# Saccharomyces cerevisiae FOX2, Peroxisomal hydratase-dehydrogenase-epimerase

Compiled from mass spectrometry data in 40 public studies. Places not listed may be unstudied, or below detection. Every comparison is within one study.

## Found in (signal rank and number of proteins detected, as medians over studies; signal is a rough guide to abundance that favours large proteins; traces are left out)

meiotic cells: no. 35 of 2600 (1 study)
yeast bread (Triticum aestivum with Saccharomyces cerevisiae): no. 600 of 1400 (1 study)
colonies: no. 810 of 2500 (1 study)
cultured cells: no. 980 of 3500 (27 studies, middle half 330 to 1300)

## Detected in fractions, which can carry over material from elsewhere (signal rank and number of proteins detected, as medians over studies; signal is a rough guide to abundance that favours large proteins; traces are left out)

cultured cells, mitochondria: no. 590 of 2800 (3 studies, 100 to 640)

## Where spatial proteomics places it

peroxisome: yeast cells

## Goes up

Saccharomyces cerevisiae P1 strain colonies grown 4 days on GMA medium; whi2 deletion vs wild type: 1.6-fold (n=3)
Saccharomyces cerevisiae P1 strain colonies grown 4 days on GMA medium; psr1 psr2 double deletion vs wild type: 1.7-fold (n=3)
whole-cell extract of alpha-factor G1-arrested Saccharomyces cerevisiae cells; Zeocin vs untreated, in arp8 deletion cells: 1.4-fold (n=3)
diploid SK1 budding yeast cells; 5 h vs 0 h in sporulation medium: 2.4-fold (n=3)
diploid SK1 budding yeast cells; 10 h vs 0 h in sporulation medium: 3.6-fold (n=3)
BY4741 yeast cells grown in glycerol medium; 4 h at 37 °C vs 25 °C, wild type: 12-fold (n=4)
Saccharomyces cerevisiae BY4741 cells; 2 h glycerol at 37°C vs glucose, wild type: 9.1-fold (n=4)
whole-cell homogenate of Saccharomyces cerevisiae (strain SSY122) cells grown in SCD medium; 2 ug/ml tunicamycin (3 h) vs untreated: quantified only in tunicamycin (n=3)
whole cells of Saccharomyces cerevisiae strain BY4741; oleate vs glucose as carbon source: 130-fold (n=4)
haploid Saccharomyces cerevisiae cells grown in SCD medium; glucose starvation in SC medium for 20 h vs exponential growth in glucose medium: 8.1-fold (n=4)
haploid Saccharomyces cerevisiae cells grown in SCD medium; prior heat shock vs no heat shock, 1 h glucose starvation: 1.6-fold (n=4)
haploid Saccharomyces cerevisiae cells grown in SCD medium; prior heat shock vs no heat shock, 20 h glucose starvation: 1.7-fold (n=4)

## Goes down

Saccharomyces cerevisiae chemostat cultures at dilution rate 0.2 per hour; nitrogen limitation (C/N 30) vs carbon limitation: 20-fold (n=2)
Saccharomyces cerevisiae chemostat cultures at dilution rate 0.2 per hour; nitrogen limitation (C/N 50) vs carbon limitation: 35-fold (n=2)
Saccharomyces cerevisiae chemostat cultures at dilution rate 0.2 per hour; nitrogen limitation (C/N 115) vs carbon limitation: 35-fold (n=2)
Saccharomyces cerevisiae anchor-away strain cells; Hsf1 depletion with Msn2/Msn4 deletion vs control strain, at 42 °C for 30 min: 3.1-fold (n=3)
haploid Saccharomyces cerevisiae cells grown in SCD medium; antimycin A vs no antimycin A, 20 h glucose starvation: 7.8-fold (n=4)
mitochondria isolated from Saccharomyces cerevisiae YPH499 cells; 37 °C vs 23 °C in wild type: 1.6-fold (n=4)

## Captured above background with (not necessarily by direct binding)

Xrn1-TAP affinity purifications from Saccharomyces cerevisiae (BY4741 background) vs total cell extracts of Saccharomyces cerevisiae Xrn1-TAP strain (BY4741 background); Xrn1-TAP eluate vs total cell extract, post-diauxic shift: 4.6-fold (n=3)
anti-FLAG pull-downs from Saccharomyces cerevisiae cells; FLAG-tagged Jlp2 pull-down vs HA-tagged Jlp2 control: quantified only in Jlp2-FLAG (n=4)
anti-FLAG pull-downs from lysed mitochondria of Saccharomyces cerevisiae; Phb2-FLAG pull-down vs untagged wild-type control, LDS elution: 2.7-fold (n=3)